Lipopolysaccharide versus untreated wild-type immortalized mouse microglial (IMG) cells [1-305 of 915]

Lipopolysaccharide (LPS) from bacterial cell walls activates Toll-like receptor 4, driving NF-κB-dependent inflammatory genes and a secondary type I interferon response. Wild-type immortalized adult mouse microglial cells were exposed to 10 ng/mL LPS for 24 hours and compared with untreated cells.

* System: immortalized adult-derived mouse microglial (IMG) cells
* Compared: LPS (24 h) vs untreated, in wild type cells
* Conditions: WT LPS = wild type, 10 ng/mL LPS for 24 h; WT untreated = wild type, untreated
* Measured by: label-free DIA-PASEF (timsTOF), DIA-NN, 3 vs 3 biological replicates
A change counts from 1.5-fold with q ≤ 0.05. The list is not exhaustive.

Of 8160 proteins compared, 524 were higher and 391 lower in “WT LPS” than in “WT untreated”.

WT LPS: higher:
* Isg20 – Interferon-stimulated gene 20 kDa protein [Q9JL16]  33×, 3/3 agree
* Traf1 – TNF receptor-associated factor 1 [P39428]  30×, 3/3 agree
* Oasl1 – 2'-5'-oligoadenylate synthase-like protein 1 [Q8VI94]  28×, 3/3 agree
* Oasl2 – 2'-5'-oligoadenylate synthase-like protein 2 [Q9Z2F2]  27×, 3/3 agree
* Pilra – Paired immunoglobulin-like type 2 receptor alpha [Q2YFS3]  26×, 3/3 agree
* Acod1 – Cis-aconitate decarboxylase [P54987]  23×, 3/3 agree
* Ifit1 – Antiviral innate immune response effector IFIT1 [Q64282]  21×, 3/3 agree
* Cmpk2 – UMP-CMP kinase 2, mitochondrial [Q3U5Q7]  21×, 3/3 agree
* Isg15 – Ubiquitin-like protein ISG15 [Q64339]  21×, 3/3 agree
* Gbp7 – Guanylate-binding protein 7 [Q91Z40]  20×, 3/3 agree
* Gbp2 – Guanylate-binding protein 2 [Q9Z0E6]  19×, 3/3 agree
* Ifit3 – Interferon-induced protein with tetratricopeptide repeats 3 [Q64345]  19×, 3/3 agree
* Ptgs2 – Prostaglandin G/H synthase 2 [Q05769]  19×, 3/3 agree
* Xaf1 – XIAP-associated factor 1 [Q5NBU8]  18×, 3/3 agree
* Gbp3 – Guanylate-binding protein 3 [Q61107]  18×, 3/3 agree
* Ifi205a – Interferon-activable protein 205-A [Q8CGE8]  15×, 3/3 agree
* Pyhin1 – Pyrin and HIN domain-containing protein 1 [Q8BV49]  15×, 3/3 agree
* Ifi211 – Interferon-activable protein 211 [P0DOV1]  13×, 3/3 agree
* Cd40 – Tumor necrosis factor receptor superfamily member 5 [P27512]  13×, 3/3 agree
* Lgals9 – Galectin-9 [O08573]  12×, 3/3 agree
* Csta2 – 2010005H15Rik protein [Q9D8D6]  11×, 3/3 agree
* Marcksl1 – MARCKS-related protein [P28667]  11×, 3/3 agree
* Gbp1 – Guanylate-binding protein 1 [Q01514]  10×, 3/3 agree
* Ifit2 – Interferon-induced protein with tetratricopeptide repeats 2 [Q64112]  9.9×, 3/3 agree
* Slc15a3 – Solute carrier family 15 member 3 [Q8BPX9]  9.3×, 3/3 agree
* Slc7a11 – Cystine/glutamate transporter [Q9WTR6]  9.2×, 3/3 agree
* Oas2 – 2'-5'-oligoadenylate synthase 2 [E9Q9A9]  8.3×, 3/3 agree
* Phf11 – PHD finger protein 11 [A6H5X4]  8.3×, 3/3 agree
* Dhx58 – ATP-dependent RNA helicase DHX58 [Q99J87]  8.2×, 3/3 agree
* Ccl2 – C-C motif chemokine 2 [P10148]  7.9×, 3/3 agree
* Gpr84 – G-protein coupled receptor 84 [Q8CIM5]  7.4×, 3/3 agree
* Gbp9 – Guanylate-binding protein 9 [Q8BTS3]  6.9×, 3/3 agree
* Ifrd1 – Interferon-related developmental regulator 1 [P19182]  6.4×, 3/3 agree
* Il1rn – Interleukin-1 receptor antagonist protein [P25085]  6.4×, 3/3 agree
* Rigi – Antiviral innate immune response receptor RIG-I [Q6Q899]  6.3×, 3/3 agree
* Igtp – Immunity-related GTPase family M protein 3 [Q9DCE9]  6.1×, 3/3 agree
* Ehd1 – EH domain-containing protein 1 [Q9WVK4]  6.1×, 3/3 agree
* Cth – Cystathionine gamma-lyase [Q8VCN5]  6×, 3/3 agree
* Lcp2 – Lymphocyte cytosolic protein 2 [Q60787]  5.9×, 3/3 agree
* Ifih1 – Interferon-induced helicase C domain-containing protein 1 [Q8R5F7]  5.8×, 3/3 agree
* Ifi204 – Interferon-activable protein 204 [P0DOV2]  5.7×, 3/3 agree
* Hck – Tyrosine-protein kinase HCK [P08103]  5.7×, 3/3 agree
* Sqstm1 – Sequestosome-1 [Q64337]  5.6×, 3/3 agree
* Siglec12 – Sialic acid-binding Ig-like lectin 12 [Q91Y57]  5.5×, 3/3 agree
* Marcks – Myristoylated alanine-rich C-kinase substrate [P26645]  5.2×, 3/3 agree
* Slc7a2 – Cationic amino acid transporter 2 [P18581]  5.1×, 3/3 agree
* Arg2 – Arginase-2, mitochondrial [O08691]  5.1×, 3/3 agree
* Parp14 – Protein mono-ADP-ribosyltransferase PARP14 [Q2EMV9]  5.1×, 3/3 agree
* Casp4 – Caspase-4 [P70343]  4.9×, 3/3 agree
* Kank3 – KN motif and ankyrin repeat domain-containing protein 3 [Q9Z1P7]  4.9×, 3/3 agree
* Pstpip2 – Proline-serine-threonine phosphatase-interacting protein 2 [Q99M15]  4.9×, 3/3 agree
* Cd274 – Programmed cell death 1 ligand 1 [Q9EP73]  4.9×, 3/3 agree
* Clec4e – C-type lectin domain family 4 member E [Q9R0Q8]  4.9×, 3/3 agree
* Tnip3 – TNFAIP3-interacting protein 3 [Q3SXA6]  4.9×, 3/3 agree
* Irak3 – Interleukin-1 receptor-associated kinase 3 [Q8K4B2]  4.7×, 3/3 agree
* Gvin1 – Interferon-induced very large GTPase 1 [Q80SU7]  4.7×, 3/3 agree
* Fas – Tumor necrosis factor receptor superfamily member 6 [P25446]  4.7×, 3/3 agree
* Samd9l – Sterile alpha motif domain-containing protein 9-like [Q69Z37]  4.6×, 3/3 agree
* Rnf213 – E3 ubiquitin-protein ligase RNF213 [E9Q555]  4.5×, 3/3 agree
* Src – Proto-oncogene tyrosine-protein kinase Src [P05480]  4.5×, 3/3 agree
* Rab11fip1 – Rab11 family-interacting protein 1 [Q9D620]  4.5×, 3/3 agree
* Helz2 – 3'-5' exoribonuclease HELZ2 [E9QAM5]  4.4×, 3/3 agree
* Slc28a2 – Sodium/nucleoside cotransporter 2 [O88627]  4.3×, 3/3 agree
* Relb – Transcription factor RelB [Q04863]  4.2×, 3/3 agree
* Plk2 – Serine/threonine-protein kinase PLK2 [P53351]  4.2×, 3/3 agree
* Bst2 – Bone marrow stromal antigen 2 [Q8R2Q8]  4.2×, 3/3 agree
* Ifitm3 – Interferon-induced transmembrane protein 3 [Q9CQW9]  4.1×, 3/3 agree
* Nadk – NAD kinase [P58058]  4×, 3/3 agree
* Stat1 – Signal transducer and activator of transcription 1 [P42225]  4×, 3/3 agree
* Irgm1 – Immunity-related GTPase family M protein 1 [Q60766]  3.9×, 3/3 agree
* Ca13 – Carbonic anhydrase 13 [Q9D6N1]  3.9×, 3/3 agree
* Oas1a – 2'-5'-oligoadenylate synthase 1A [P11928]  3.9×, 3/3 agree
* Cd74 – H-2 class II histocompatibility antigen gamma chain [P04441]  3.8×, 3/3 agree
* Oas3 – 2'-5'-oligoadenylate synthase 3 [Q8VI93]  3.8×, 3/3 agree
* Slfn2 – Schlafen family member 2 [Q9Z0I6]  3.8×, 3/3 agree
* Spp1 – Osteopontin [P10923]  3.8×, 3/3 agree
* Fcgr2 – Low affinity immunoglobulin gamma Fc region receptor II [P08101]  3.8×, 3/3 agree
* Trex1 – Three-prime repair exonuclease 1 [Q91XB0]  3.8×, 3/3 agree
* St3gal1 – CMP-N-acetylneuraminate-beta-galactosamide-alpha-2,3-sialyltransferase 1 [P54751]  3.7×, 3/3 agree
* Nlrp3 – NACHT, LRR and PYD domains-containing protein 3 [Q8R4B8]  3.7×, 3/3 agree
* Srxn1 – Sulfiredoxin-1 [Q9D975]  3.6×, 3/3 agree
* Nfkb2 – Nuclear factor NF-kappa-B p100 subunit [Q9WTK5]  3.6×, 3/3 agree
* Herc6 – E3 ISG15--protein ligase Herc6 [F2Z461]  3.6×, 3/3 agree
* Lgals3bp – Galectin-3-binding protein [Q07797]  3.6×, 3/3 agree
* Parp9 – Protein mono-ADP-ribosyltransferase PARP9 [Q8CAS9]  3.5×, 3/3 agree
* Med31 – Mediator of RNA polymerase II transcription subunit 31 [Q9CXU1]  3.5×, 2/2 agree
* Sp100 – Nuclear autoantigen Sp-100 [O35892]  3.5×, 3/3 agree
* Ampd3 – AMP deaminase 3 [O08739]  3.4×, 3/3 agree
* Plpp3 – Phospholipid phosphatase 3 [Q99JY8]  3.4×, 3/3 agree
* Serpinb9 – Leukocyte elastase inhibitor [O08797]  3.4×, 3/3 agree
* Sod2 – Superoxide dismutase [Mn], mitochondrial [P09671]  3.4×, 3/3 agree
* Ifi47 – GTP-binding protein [Q61635]  3.3×, 3/3 agree
* Csf1 – Macrophage colony-stimulating factor 1 [P07141]  3.3×, 3/3 agree
* Trafd1 – TRAF-type zinc finger domain-containing protein 1 [Q3UDK1]  3.3×, 3/3 agree
* Irf9 – Interferon regulatory factor 9 [Q61179]  3.3×, 3/3 agree
* Zfp36 – mRNA decay activator protein ZFP36 [P22893]  3.3×, 3/3 agree
* Micall2 – MICAL-like protein 2 [Q3TN34]  3.3×, 3/3 agree
* Prdx5 – Peroxiredoxin-5, mitochondrial [P99029]  3.3×, 3/3 agree
* Slc11a2 – Natural resistance-associated macrophage protein 2 [P49282]  3.2×, 3/3 agree
* Wipf1 – WAS/WASL-interacting protein family member 1 [Q8K1I7]  3.2×, 3/3 agree
* Rab20 – Ras-related protein Rab-20 [P35295]  3.2×, 3/3 agree
* Acsl1 – Long-chain-fatty-acid--CoA ligase 1 [P41216]  3.2×, 3/3 agree
* Cfb – Complement factor B [P04186]  3.2×, 3/3 agree
* Trem3 – Triggering receptor expressed on myeloid cells 3 [Q9JKE1]  3.2×, 3/3 agree
* Ifi203 – Interferon-activable protein 203 [O35368]  3.2×, 3/3 agree
* Vasp – Vasodilator-stimulated phosphoprotein [P70460]  3.2×, 3/3 agree
* Ass1 – Argininosuccinate synthase [P16460]  3.1×, 3/3 agree
* Ikbke – Inhibitor of nuclear factor kappa-B kinase subunit epsilon [Q9R0T8]  3.1×, 3/3 agree
* Adgre1 – Adhesion G protein-coupled receptor E1 [Q61549]  3.1×, 3/3 agree
* Stat2 – Signal transducer and activator of transcription 2 [Q9WVL2]  3.1×, 3/3 agree
* Eif4ebp1 – Eukaryotic translation initiation factor 4E-binding protein 1 [Q60876]  3.1×, 3/3 agree
* Maskbp3 – Multiple ankyrin repeats single KH domain-binding protein 3 [F6RUI8]  3.1×, 3/3 agree
* Tap2 – Antigen peptide transporter 2 [P36371]  3×, 3/3 agree
* Filip1l – Filamin A-interacting protein 1-like [Q6P6L0]  3×, 3/3 agree
* Enpp4 – Bis(5'-adenosyl)-triphosphatase enpp4 [Q8BTJ4]  3×, 3/3 agree
* Fkbp7 – Peptidyl-prolyl cis-trans isomerase FKBP7 [O54998]  3×, 3/3 agree
* Hmox1 – Heme oxygenase 1 [P14901]  3×, 3/3 agree
* Cfp – Properdin [P11680]  2.9×, 3/3 agree
* Tap1 – Antigen peptide transporter 1 [P21958]  2.8×, 3/3 agree
* Dusp4 – Dual specificity protein phosphatase 4 [Q8BFV3]  2.8×, 3/3 agree
* Pcnp – PEST proteolytic signal-containing nuclear protein [Q6P8I4]  2.8×, 3/3 agree
* Ankrd33b – Ankyrin repeat domain-containing protein 33B [Q3U0L2]  2.8×, 3/3 agree
* Lrrc25 – Leucine-rich repeat-containing protein 25 [Q8K1T1]  2.8×, 3/3 agree
* Slfn3 – Schlafen 3 [A0A1L1STQ7]  2.8×, 3/3 agree
* Mdm2 – E3 ubiquitin-protein ligase Mdm2 [P23804]  2.8×, 3/3 agree
* Junb – Transcription factor JunB [P09450]  2.8×, 3/3 agree
* Cd82 – CD82 antigen [P40237]  2.7×, 3/3 agree
* Ell2 – RNA polymerase II elongation factor ELL2 [Q3UKU1]  2.7×, 3/3 agree
* Icam1 – Intercellular adhesion molecule 1 [P13597]  2.7×, 3/3 agree
* Selenoh – Selenoprotein H [Q3UQA7]  2.7×, 3/3 agree
* Cd5 – T-cell surface glycoprotein CD5 [P13379]  2.7×, 3/3 agree
* Cox17 – Cytochrome c oxidase copper chaperone [P56394]  2.7×, 3/3 agree
* Dtx3l – E3 ubiquitin-protein ligase DTX3L [Q3UIR3]  2.7×, 3/3 agree
* Itgal – Integrin alpha-L [P24063]  2.7×, 3/3 agree
* Tapbp – Tapasin [Q9R233]  2.7×, 3/3 agree
* Spata13 – Spermatogenesis-associated protein 13 [Q5DU57]  2.7×, 3/3 agree
* Ogfr – Opioid growth factor receptor [Q99PG2]  2.6×, 3/3 agree
* Fam20c – Extracellular serine/threonine protein kinase FAM20C [Q5MJS3]  2.6×, 3/3 agree
* Grap – GRB2-related adapter protein [Q9CX99]  2.6×, 3/3 agree
* Itgb7 – Integrin beta-7 [P26011]  2.6×, 3/3 agree
* Slc25a37 – Mitoferrin-1 [Q920G8]  2.6×, 3/3 agree
* Stap1 – Signal-transducing adaptor protein 1 [Q9JM90]  2.6×, 3/3 agree
* Tmem176b – Transmembrane protein 176B [Q9R1Q6]  2.5×, 3/3 agree
* Epsti1 – Epithelial-stromal interaction protein 1 [Q8VDI1]  2.5×, 3/3 agree

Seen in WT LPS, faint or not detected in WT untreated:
* Fpr1 – fMet-Leu-Phe receptor [P33766]  3/3 replicates
* Lcn2 – Neutrophil gelatinase-associated lipocalin [P11672]  3/3 replicates
* Saa3 – Serum amyloid A-3 protein [P04918]  3/3 replicates
* Il1b – Interleukin-1 beta [P10749]  3/3 replicates
* Ccl5 – C-C motif chemokine 5 [P30882]  3/3 replicates
* Gbp5 – Guanylate-binding protein 5 [Q8CFB4]  3/3 replicates
* Usp18 – Ubl carboxyl-terminal hydrolase 18 [Q9WTV6]  3/3 replicates
* Rtp4 – Receptor-transporting protein 4 [Q9ER80]  3/3 replicates
* Cxcl10 – C-X-C motif chemokine 10 [P17515]  3/3 replicates
* Marco – Macrophage receptor MARCO [Q60754]  3/3 replicates
* Gch1 – GTP cyclohydrolase 1 [Q05915]  3/3 replicates
* Cxcl2 – C-X-C motif chemokine 2 [P10889]  3/3 replicates
* Pilrb – Paired immunoglobulin-like type 2 receptor beta [Q2YFS2]  3/3 replicates
* Irf7 – Interferon regulatory factor 7 [P70434]  3/3 replicates
* Ets2 – Protein C-ets-2 [P15037]  3/3 replicates
* Ccl4 – C-C motif chemokine 4 [P14097]  3/3 replicates
* Irgm2 – Immunity-related GTPase family M protein 2 [A0A140LIF8]  3/3 replicates

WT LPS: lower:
* Pdcd4 – Programmed cell death protein 4 [Q61823]  7.9×, 3/3 agree
* Lrrc58 – Leucine-rich repeat-containing protein 58 [Q3UGP9]  7.6×, 3/3 agree
* Clec7a – C-type lectin domain family 7 member A [Q6QLQ4]  6.8×, 2/2 agree
* Fzd7 – Frizzled-7 [Q61090]  4.6×, 3/3 agree
* C1qc – Complement C1q subcomponent subunit C [Q02105]  4.4×, 2/2 agree
* Adgre5 – Adhesion G protein-coupled receptor E5 [Q9Z0M6]  4.3×, 3/3 agree
* Entpd1 – Ectonucleoside triphosphate diphosphohydrolase 1 [P55772]  4×, 3/3 agree
* Plxdc1 – Plexin domain-containing protein 1 [Q91ZV7]  3.9×, 3/3 agree
* Arl4c – ADP-ribosylation factor-like protein 4C [P61208]  3.8×, 3/3 agree
* Il6ra – Interleukin-6 receptor subunit alpha [P22272]  3.8×, 3/3 agree
* Itga6 – Integrin alpha-6 [Q61739]  3.7×, 3/3 agree
* Vsir – V-type immunoglobulin domain-containing suppressor of T-cell activation [Q9D659]  3.5×, 3/3 agree
* Rasgrp3 – RAS, guanyl-releasing protein 3 [Q6NZH9]  3.4×, 3/3 agree
* Abcd2 – ATP-binding cassette sub-family D member 2 [Q61285]  3.4×, 3/3 agree
* Nrp1 – Neuropilin-1 [P97333]  3.3×, 3/3 agree
* Cd93 – Complement component C1q receptor [O89103]  3.3×, 3/3 agree
* Trem2 – Triggering receptor expressed on myeloid cells 2 [Q99NH8]  3.3×, 3/3 agree
* Csf1r – Macrophage colony-stimulating factor 1 receptor [P09581]  3.2×, 3/3 agree
* Colec12 – Collectin-12 [Q8K4Q8]  3.2×, 3/3 agree
* Hpse – Heparanase [Q6YGZ1]  3×, 3/3 agree
* Igf1 – Insulin-like growth factor 1 [P05017]  2.9×, 3/3 agree
* 9930111J21Rik2 – RIKEN cDNA 9930111J21 gene 2 [Q5SVP2]  2.8×, 3/3 agree
* Hfe – Hereditary hemochromatosis protein homolog [P70387]  2.8×, 3/3 agree
* Dnase1l1 – Deoxyribonuclease-1-like 1 [Q9D7J6]  2.7×, 3/3 agree
* Lrp1 – Prolow-density lipoprotein receptor-related protein 1 [Q91ZX7]  2.7×, 3/3 agree
* Rin2 – Ras and Rab interactor 2 [Q9D684]  2.7×, 3/3 agree
* Cst3 – Cystatin-C [P21460]  2.6×, 3/3 agree
* Cd200r4 – Cell surface glycoprotein CD200 receptor 4 [Q6XJV4]  2.5×, 3/3 agree
* Irf8 – Interferon regulatory factor 8 [P23611]  2.5×, 3/3 agree
* Sgsh – Heparan N-sulfatase [Q9EQ08]  2.5×, 3/3 agree
* Gna15 – Guanine nucleotide-binding protein subunit alpha-15 [P30678]  2.5×, 2/2 agree
* Cd28 – T-cell-specific surface glycoprotein CD28 [P31041]  2.5×, 3/3 agree
* Deptor – DEP domain-containing mTOR-interacting protein [Q570Y9]  2.5×, 3/3 agree
* Ptprs – Receptor-type tyrosine-protein phosphatase S [B0V2N1]  2.4×, 3/3 agree
* Gdf3 – Growth/differentiation factor 3 [Q07104]  2.4×, 3/3 agree
* Lmo2 – Rhombotin-2 [P25801]  2.4×, 3/3 agree
* Fuca1 – Tissue alpha-L-fucosidase [Q99LJ1]  2.4×, 3/3 agree
* Slc26a11 – Sodium-independent sulfate anion transporter [Q80ZD3]  2.4×, 3/3 agree
* Fads1 – Acyl-CoA (8-3)-desaturase [Q920L1]  2.4×, 3/3 agree
* Apobec1 – C->U-editing enzyme APOBEC-1 [P51908]  2.4×, 3/3 agree
* Rab7b – Ras-related protein Rab-7b [Q8VEA8]  2.4×, 3/3 agree
* Zfp362 – Zinc finger protein 362 [B1ASA5]  2.3×, 3/3 agree
* Lgmn – Legumain [O89017]  2.3×, 3/3 agree
* Klhl6 – Kelch-like protein 6 [Q6V595]  2.3×, 3/3 agree
* Man1c1 – alpha-1,2-Mannosidase [Q6NXK9]  2.3×, 3/3 agree
* Smpdl3a – Cyclic GMP-AMP phosphodiesterase SMPDL3A [P70158]  2.3×, 3/3 agree
* Capn5 – Calpain-5 [O08688]  2.3×, 3/3 agree
* Aatk – Serine/threonine-protein kinase LMTK1 [Q80YE4]  2.3×, 3/3 agree
* Ifi30 – Gamma-interferon-inducible lysosomal thiol reductase [Q9ESY9]  2.3×, 3/3 agree
* Gm2a – Ganglioside GM2 activator [Q60648]  2.3×, 3/3 agree
* Kdsr – 3-ketodihydrosphingosine reductase [Q6GV12]  2.2×, 3/3 agree
* Man2b1 – Lysosomal alpha-mannosidase [O09159]  2.2×, 3/3 agree
* Lrp5 – Low-density lipoprotein receptor-related protein 5 [Q91VN0]  2.2×, 2/2 agree
* Tec – Tyrosine-protein kinase Tec [P24604]  2.2×, 3/3 agree
* Cd109 – CD109 antigen [Q8R422]  2.2×, 3/3 agree
* Slc9a7 – Sodium/hydrogen exchanger 7 [Q8BLV3]  2.2×, 3/3 agree
* Dag1 – Dystroglycan 1 [Q62165]  2.2×, 3/3 agree
* Slc39a10 – Zinc transporter ZIP10 [Q6P5F6]  2.2×, 3/3 agree
* Ptpra – Receptor-type tyrosine-protein phosphatase alpha [P18052]  2.2×, 3/3 agree
* Tcp11l2 – T-complex protein 11-like protein 2 [Q8K1H7]  2.2×, 3/3 agree
* Itgb5 – Integrin beta-5 [O70309]  2.2×, 3/3 agree
* Plod1 – Procollagen-lysine,2-oxoglutarate 5-dioxygenase 1 [Q9R0E2]  2.2×, 3/3 agree
* Ptgs1 – Prostaglandin G/H synthase 1 [P22437]  2.1×, 3/3 agree
* Dpep2 – Dipeptidase 2 [Q8C255]  2.1×, 3/3 agree
* Pald1 – Paladin [P70261]  2.1×, 3/3 agree
* Mknk2 – MAP kinase-interacting serine/threonine-protein kinase 2 [Q8CDB0]  2.1×, 3/3 agree
* P2rx7 – P2X purinoceptor 7 [Q9Z1M0]  2.1×, 3/3 agree
* Tob1 – Protein Tob1 [Q61471]  2.1×, 3/3 agree
* Ctsf – Cathepsin F [Q9R013]  2.1×, 3/3 agree
* Tspan14 – Tetraspanin-14 [Q8QZY6]  2.1×, 3/3 agree
* Cd84 – SLAM family member 5 [Q18PI6]  2.1×, 3/3 agree
* Lpin1 – Phosphatidate phosphatase LPIN1 [Q91ZP3]  2.1×, 2/2 agree
* Sft2d2 – Vesicle transport protein SFT2B [Q8VD57]  2.1×, 3/3 agree
* Tnfaip8l2 – Tumor necrosis factor alpha-induced protein 8-like protein 2 [Q9D8Y7]  2.1×, 3/3 agree
* Kmt5c – Histone-lysine N-methyltransferase KMT5C [Q6Q783]  2.1×, 3/3 agree
* Dnajb14 – DnaJ homolog subfamily B member 14 [Q149L6]  2.1×, 3/3 agree
* Dhcr24 – Delta(24)-sterol reductase [Q8VCH6]  2.1×, 3/3 agree
* Serinc3 – Serine incorporator 3 [Q9QZI9]  2.1×, 3/3 agree
* Plekhm1 – Pleckstrin homology domain-containing family M member 1 [Q7TSI1]  2×, 3/3 agree
* Tmlhe – Trimethyllysine dioxygenase, mitochondrial [Q91ZE0]  2×, 3/3 agree
* Ttyh3 – Protein tweety homolog 3 [Q6P5F7]  2×, 3/3 agree
* Kank2 – KN motif and ankyrin repeat domain-containing protein 2 [Q8BX02]  2×, 3/3 agree
* Etfdh – Electron transfer flavoprotein-ubiquinone oxidoreductase, mitochondrial [Q921G7]  2×, 3/3 agree
* Zfp41 – Zinc finger protein 41 [Q02526]  2×, 3/3 agree
* Arhgap15 – Rho GTPase-activating protein 15 [Q811M1]  2×, 3/3 agree
* Kbtbd7 – Kelch repeat and BTB (POZ) domain-containing 7 [G5E8C2]  2×, 3/3 agree
* Fam107b – Protein FAM107B [Q3TGF2]  2×, 3/3 agree
* Cd81 – CD81 antigen [P35762]  2×, 3/3 agree
* Acox3 – Peroxisomal acyl-coenzyme A oxidase 3 [Q9EPL9]  2×, 3/3 agree
* Cdca7 – Cell division cycle-associated protein 7 [Q9D0M2]  2×, 3/3 agree
* Bcl7a – B-cell CLL/lymphoma 7 protein family member A [Q9CXE2]  2×, 2/2 agree
* Rcbtb2 – RCC1 and BTB domain-containing protein 2 [Q99LJ7]  2×, 3/3 agree
* Adss1 – Adenylosuccinate synthetase isozyme 1 [P28650]  2×, 3/3 agree
* Mto1 – 5-taurinomethyluridine-[tRNA] synthase subunit MTO1, mitochondrial [Q923Z3]  2×, 3/3 agree
* Tk1 – Thymidine kinase, cytosolic [P04184]  2×, 3/3 agree
* Fads2 – Acyl-CoA 6-desaturase [Q9Z0R9]  2×, 3/3 agree
* Acad8 – Isobutyryl-CoA dehydrogenase, mitochondrial [Q9D7B6]  2×, 3/3 agree
* Ttc38 – Tetratricopeptide repeat protein 38 [A3KMP2]  2×, 3/3 agree
* Acad12 – Acyl-Coenzyme A dehydrogenase family, member 12 [D3Z7X0]  1.9×, 3/3 agree
* Slc29a3 – Equilibrative nucleoside transporter 3 [Q99P65]  1.9×, 3/3 agree
* Hacl1 – 2-hydroxyacyl-CoA lyase 1 [Q9QXE0]  1.9×, 2/2 agree
* Eepd1 – Endonuclease/exonuclease/phosphatase family domain-containing protein 1 [Q3TGW2]  1.9×, 3/3 agree
* Ndufa11 – NADH dehydrogenase [ubiquinone] 1 alpha subcomplex subunit 11 [Q9D8B4]  1.9×, 3/3 agree
* Kifc3 – Kinesin-like protein KIFC3 [O35231]  1.9×, 3/3 agree
* Nlrp10 – NACHT, LRR and PYD domains-containing protein 10 [Q8CCN1]  1.9×, 3/3 agree
* Naglu – Alpha-N-acetylglucosaminidase [O88325]  1.9×, 3/3 agree
* Fam234b – Protein FAM234B [Q8BYI8]  1.9×, 3/3 agree
* Frmd4b – FERM domain-containing protein 4B [Q920B0]  1.9×, 3/3 agree
* Snx29 – Sorting nexin-29 [Q9D3S3]  1.9×, 3/3 agree
* Tbxas1 – Thromboxane-A synthase [P36423]  1.9×, 3/3 agree
* Serpinb1a – Leukocyte elastase inhibitor A [Q9D154]  1.9×, 3/3 agree
* Tpcn1 – Two pore calcium channel protein 1 [Q9EQJ0]  1.9×, 3/3 agree
* Acot13 – Acyl-coenzyme A thioesterase 13 [Q9CQR4]  1.9×, 3/3 agree
* Otulinl – Inactive ubiquitin thioesterase OTULINL [Q3TVP5]  1.9×, 3/3 agree
* Tgfbr1 – TGF-beta receptor type-1 [Q64729]  1.9×, 3/3 agree
* Clec12a – C-type lectin domain family 12 member A [Q504P2]  1.9×, 3/3 agree
* Nrm – Nurim [Q8VC65]  1.9×, 3/3 agree
* Sppl3 – Signal peptide peptidase-like 3 [Q9CUS9]  1.9×, 3/3 agree
* Kctd12b – Potassium channel tetramerisation domain-containing 12b [Q8C7J6]  1.9×, 3/3 agree
* Il17ra – Interleukin-17 receptor A [Q60943]  1.9×, 3/3 agree
* Ppm1e – Protein phosphatase 1E [Q80TL0]  1.9×, 3/3 agree
* Rab11fip5 – Rab11 family-interacting protein 5 [Q8R361]  1.9×, 3/3 agree
* Il6st – Interleukin-6 receptor subunit beta [Q00560]  1.9×, 3/3 agree
* Myo1f – Unconventional myosin-If [P70248]  1.9×, 3/3 agree
* Tmem131l – Transmembrane protein 131-like [Q3U3D7]  1.9×, 3/3 agree
* Syngr1 – Synaptogyrin-1 [O55100]  1.9×, 3/3 agree
* Ndufa12 – NADH dehydrogenase [ubiquinone] 1 alpha subcomplex subunit 12 [Q7TMF3]  1.9×, 3/3 agree
* Ankh – Mineralization regulator ANKH [Q9JHZ2]  1.9×, 3/3 agree
* Nfix – Nuclear factor 1 X-type [P70257]  1.9×, 3/3 agree
* Sema4b – Semaphorin-4B [Q62179]  1.9×, 3/3 agree
* Cbx6 – Chromobox protein homolog 6 [Q9DBY5]  1.9×, 3/3 agree
* Cnnm3 – Metal transporter CNNM3 [Q32NY4]  1.9×, 3/3 agree
* Calhm2 – Calcium homeostasis modulator protein 2 [Q8VEC4]  1.9×, 3/3 agree
* Atp6v0d2 – V-type proton ATPase subunit d 2 [Q80SY3]  1.9×, 3/3 agree
* Maf1 – Repressor of RNA polymerase III transcription MAF1 homolog [Q9D0U6]  1.9×, 3/3 agree
* Tpp1 – Tripeptidyl-peptidase 1 [O89023]  1.9×, 3/3 agree
* Sdhb – Succinate dehydrogenase [ubiquinone] iron-sulfur subunit, mitochondrial [Q9CQA3]  1.9×, 3/3 agree
* Bphl – Serine hydrolase BPHL [Q8R164]  1.9×, 3/3 agree
* Fbxl20 – F-box/LRR-repeat protein 20 [Q9CZV8]  1.8×, 3/3 agree
* Xpr1 – Solute carrier family 53 member 1 [Q9Z0U0]  1.8×, 3/3 agree
* P2ry6 – P2Y purinoceptor 6 [Q9ERK9]  1.8×, 2/2 agree
* Arhgap18 – Rho GTPase-activating protein 18 [Q8K0Q5]  1.8×, 3/3 agree
* Tlr13 – Toll-like receptor 13 [Q6R5N8]  1.8×, 3/3 agree
* Cdca7l – Cell division cycle-associated 7-like protein [Q922M5]  1.8×, 3/3 agree

Interferon-stimulated proteins (Isg15, Oasl1, Oasl2, Ifit1, Ifit3, several guanylate-binding proteins) rise roughly 10- to 30-fold. Il1b, Cxcl10, Cxcl2 and Ccl5 are detected only after LPS. Microglial receptors such as Csf1r, Trem2 and Clec7a fall about 3- to 7-fold.